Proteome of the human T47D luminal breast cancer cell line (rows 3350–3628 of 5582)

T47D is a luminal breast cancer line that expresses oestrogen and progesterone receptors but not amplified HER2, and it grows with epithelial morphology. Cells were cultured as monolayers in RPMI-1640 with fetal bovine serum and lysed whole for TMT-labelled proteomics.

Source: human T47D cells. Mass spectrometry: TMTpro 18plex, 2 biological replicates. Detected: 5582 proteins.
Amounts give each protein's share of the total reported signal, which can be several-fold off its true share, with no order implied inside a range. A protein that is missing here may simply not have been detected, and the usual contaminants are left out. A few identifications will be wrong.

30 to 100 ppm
AAR2; ABHD14B; ACBD7; ACTR8; ADAM15; ALG8; ALOX15B; ALYREF; ANKRD52.
ANO1; APOO; ARHGAP10; ARHGAP12; ARHGEF11; ARHGEF18; ARHGEF40; ARID4B; ARMC8.
ARRB1; ASAP2; ASCC2; ATE1; ATF7IP; ATP5ME; BAG2; BCKDK; BDH2.
C1orf122; CAMSAP2; CASP3; CASP6; CAVIN1; CCDC12; CCDC51; CDK16; CEP170B.
CEP192; CEP350; CERS2; CHD7; CHD8; CHMP4A; CHMP7; CIRBP; CLEC16A.
CMSS1; CNOT10; COMMD2; COTL1; CRYZL1; CSTB; CWC27; CYP20A1; CZIB.
DAD1; DAZAP1; DCUN1D5; DDX59; DENND4C; DHX34; DIP2A; DPP7; DYNLRB1.
EFR3A; EHBP1L1; EHMT1; EIPR1; ELP3; ENGASE; ENOPH1; ENOSF1; ENTPD6.
EPN3; EWSR1; EXOSC7; FAF2; FAM111A; FAM241A; GAN; GGA2; GIGYF2.
GINS3; GMDS; GNA13; GNA15; GOLM1; GOLPH3L; GPRC5A; GPT2; GRB7.
GRWD1; GSK3A; GTPBP2; HAGH; HAUS4; HELZ2; HERC1; HGS; HINT2.
HLCS; ICE2; IFI16; IGBP1; ILKAP; INIP; INO80; INTS8; IRF2BP1.
IRF6; IRS1; ITGA5; KANSL3; KIAA1143; KIF1C; KLC2; KNOP1; LANCL1.
LCMT2; LEMD2; LGMN; LLGL1; LMAN1; LPP; LRCH4; LRRC8A; LRRC8E.
LSM12; LYN; LZTFL1; MBLAC2; MCRIP1; MED12; MGAT2; MICAL2; MICALL1.
MINPP1; MLPH; MROH1; MRPL18; MRPL23; MRPS11; MRPS18B; MRPS28; MT-ND5.
MYD88; NADSYN1; NAGA; NARS2; NBN; NCOR1; NDUFA10; NDUFAF7; NDUFB3.
NECAP2; NELFA; NIP7; NKTR; NME7; NMI; NMRK1; NSA2; NT5C.
NUBP2; NUDT15; NUP35; NUP43; OARD1; OSBPL1A; PACSIN2; PAIP2; PAPSS1.
PAXBP1; PCIF1; PEPD; PGS1; PHC2; PIEZO1; PIGG; PIN1; PLCG1.
PLCH1; POLR1F; POLR2H; PPOX; PPP1CB; PPP1R14B; PPP1R18; PPP2R5C; PPP4C.
PRKRA; PRODH; PSAP; PTPN14; PWP1; QTRT2; RAB20; RAD51C; RAF1.
RAP2B; RBM26; RCOR3; RGL2; RGS3; RHOC; RHOG; RICTOR; RMND5A.
RNASEH2A; RPA2; RPS26; RPS6KA5; RRM2B; RRP7A; SACS; SAMD4A; SEC11A.
SEMA3C; SETD2; SF3B5; SH3BP1; SIL1; SLC27A1; SLC2A1; SLC5A6; SMAP.
SMNDC1; SMYD5; SNRNP40; SNX15; SPAG5; SPART; SRBD1; SRSF5; SSR4.
STX12; SUGT1; SYPL1; TACC2; TAOK1; TBCEL; TBP; TCEA3; TEP1.
TFG; THAP12; TLN2; TMEM167B; TOMM20; TOMM7; TRAPPC1; TRIM32; TRIM33.
TRIP4; TTC27; TTC39B; TTPAL; TXNDC9; UBA52; UBE2C; UBE2S; UBE2Z.
UBQLN2; UBXN4; URM1; VANGL1; VMA22; VPS28; WBP2; WDFY3; WDR7.
YTHDF2; ZC3H7A; ZFP91; ZNF574; ZNF644; ZNF827; ZNG1C; ZWINT; ZYG11B.